# Proteome of human THP-1 leukaemia cells after 12 hours of DYRK1A inhibition

DYRK1A is a CMGC-family kinase that, among other roles, phosphorylates D-type cyclins to promote their degradation and so helps hold cells in G1. Human THP-1 acute myeloid leukaemia cells were treated for 12 hours with 3 µM SM13797, a selective DYRK1A inhibitor, or with DMSO vehicle. Whole-cell proteomes were compared by TMT-labelled mass spectrometry.

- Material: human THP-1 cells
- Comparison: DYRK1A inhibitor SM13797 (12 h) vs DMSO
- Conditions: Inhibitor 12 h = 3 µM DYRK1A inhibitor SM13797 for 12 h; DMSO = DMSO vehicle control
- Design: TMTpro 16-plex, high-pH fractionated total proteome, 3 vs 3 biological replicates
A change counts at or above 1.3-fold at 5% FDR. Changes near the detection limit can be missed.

Of 5866 proteins tested, 4 were higher and 4 lower in “Inhibitor 12 h” than in “DMSO”.

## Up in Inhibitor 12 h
- CLK1: 5.1x, 3/3 agree
- CCND3: 2.2x, 3/3 agree
- SOD1: 1.5x, 3/3 agree
- ORC1: 1.3x, 3/3 agree

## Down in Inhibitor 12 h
- DENND4C: 5.3x, 3/3 agree
- TCEAL4: 2.1x, 3/3 agree
- B3GNT7: 1.7x, 3/3 agree
- FDFT1: 1.3x, 3/3 agree

Cyclin D3 increases, in line with the loss of DYRK1A-driven cyclin D turnover. CLK1, a kinase closely related to DYRK1A, rises about fivefold, which may reflect engagement by the compound. DENND4C and TCEAL4 decrease.